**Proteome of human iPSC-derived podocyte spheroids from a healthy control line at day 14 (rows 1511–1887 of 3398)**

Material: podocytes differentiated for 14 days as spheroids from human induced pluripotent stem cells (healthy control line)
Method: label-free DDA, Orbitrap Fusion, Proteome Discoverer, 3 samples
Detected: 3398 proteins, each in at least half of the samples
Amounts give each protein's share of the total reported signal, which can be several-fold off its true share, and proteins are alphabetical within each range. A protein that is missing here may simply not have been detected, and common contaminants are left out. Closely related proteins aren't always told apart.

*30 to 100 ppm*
AAAS; AARS2; AARSD1; ABCD3; ABHD10; ACO1; ACOT1; ACOT9; ACSF2; ADI1; ADPRS; ADSS2; AIMP2; AKAP7; ALCAM; ALDH5A1; ALPL; AMOTL1; AMPD2.
ANKFY1; ANKRD17; ANXA3; ANXA7; APOO; APPL1; ARFGAP2; ARL2; ARL6IP5; ARPC5L; ATAD2; ATAD2B; ATAD3B; ATP13A1; ATP1B1; ATP6V0A1; ATP6V0D1; ATP6V1D; ATP6V1G1.
ATP6V1H; ATRX; ATXN7L3B; BACC1; BOLA2; BPNT2; BRD3; BRIX1; C1QTNF4; CASK; CASP6; CCDC47; CDK2; CDK5RAP3; CEBPZ; CETN2; CFL2; CHP1; CIAPIN1.
CLASP1; CLCN5; CLNS1A; CMBL; CNP; CNPY4; COL14A1; COPS8; COPZ1; COX7A2; CPSF2; CPT2; CSNK1A1; CTNNBL1; CTSA; CUL2; CUL3; CUL4B; CYB5R1.
DBT; DCAKD; DCTN3; DDI2; DDR2; DDX39A; DDX47; DDX50; DHCR24; DHRS7; DHX38; DICER1; DIDO1; DKC1; DLG1; DNAJC10; DNAJC11; DNAJC13; DNPH1.
DOCK7; DPM1; DPP3; DRG1; DSG2; DTD1; DYNC1I2; DYNLL1; DYNLT1; EBNA1BP2; EEA1; EIF4E; EIF4EBP1; EPHB2; ERH; ERO1A; EXOSC10; EXOSC4; EXOSC6.
EXOSC7; FAM114A1; FAM3C; FECH; FKBP2; FKBP8; FNTA; FOXK1; GALM; GLIPR2; GNB2; GORASP2; GPX4; GSTK1; GTF3C1; GTF3C4; GTF3C5; GTPBP1; H3-3A.
HDAC1; HDGFL3; HEATR1; HEXA; HGS; HS2ST1; HSBP1; HSDL1; HSDL2; HSPA13; IDH3A; IER3IP1; IFT27; IK; ILKAP; ILVBL; IMPA1; IRF2BPL; ISOC1.
ISOC2; ITGA5; ITGAV; IWS1; KBTBD11; KDM3B; KPNA4; LAMP2; LAMTOR1; LAMTOR2; LAMTOR3; LARS2; LAS1L; LDAH; LMOD1; LUC7L3; LZTFL1; MAGT1; MAP1LC3B2.
MAP1S; MAP4K4; MCCC2; MDC1; MECR; MEIS1; MINPP1; MIX23; MPDU1; MRC2; MRPL11; MRPL15; MRPL19; MRPL37; MRPL39; MRPL4; MRPL43; MRPL49; MRPS26.
MRPS27; MRPS28; MRPS31; MRPS34; MRPS7; MRTO4; MTA1; MTDH; MTHFD1L; MTX2; MYADM; NAA10; NAA50; NACC1; NCKAP1; NDRG2; NDUFB4; NDUFV2; NELFB.
NELFCD; NHP2; NID2; NIF3L1; NIPSNAP3A; NIT2; NMT1; NOTCH2; NRBP1; NT5C2; NT5DC1; NTPCR; NUCB2; NUCKS1; NUDCD2; NUDT10; NUP35; NUP62; NUP88.
OGT; OSBP; PARD3; PARVA; PCNP; PCYT1B; PDGFRB; PDLIM4; PDS5A; PEA15; PEF1; PEG10; PEPD; PGAM5; PGM2; PHF6; PLXNB2; PMVK; PNKP.
POGLUT1; POLD2; POLDIP2; POLR1C; POLR2C; POLR2L; PPID; PPIL1; PPP1CA; PPP1R14B; PPP1R8; PPP3CA; PPP4C; PPP5C; PQBP1; PRAF2; PSMD5; PSPH; PTCD3.
PTGES2; PTPA; PTPN11; PTRHD1; RAB21; RAB34; RAB3GAP2; RABL6; RAP1GDS1; RAVER1; RBM15; RBM22; RBM26; RBPMS; RCOR2; RDH11; RFC3; RFC5; RHEB.
RIC8A; RMDN1; RNF40; RNMT; ROCK1; RP2; RPTOR; RSF1; RSU1; SACM1L; SAP18; SARM1; SART1; SCPEP1; SCRIB; SDHB; SEC23IP; SEC62; SEH1L.
SEPTIN6; SEPTIN8; SF3B5; SGSH; SH3PXD2B; SLC25A12; SLC2A1; SLTM; SMAP; SNRPC; SNX1; SNX3; SNX5; SORD; SRC; SRPRB; SRRM1; SUCLG1; TCOF1.
TGFBI; THOC2; THOC6; THOP1; THUMPD1; TIAL1; TIMM50; TIMM9; TIPRL; TMED7; TMEM205; TNKS1BP1; TOR1AIP1; TP53I3; TRMT10C; TRMT112; TSG101; TSNAX; TTC4.
TUBAL3; TUBB2A; UBA6; UBFD1; UBQLN1; UBQLN2; UBQLN4; UBXN7; UFC1; UFL1; UFM1; UROD; USP11; USP47; USP9X; VBP1; WDR5; XPNPEP1; XPO4.
YKT6; YLPM1; ZFR; ZMPSTE24; ZNF512; ZRANB2; ZYX.

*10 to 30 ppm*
CCDC6; FHL1; GMDS; MRPL38; SH3GL1; SNAP23; TMX3; UBE2O; UHRF1.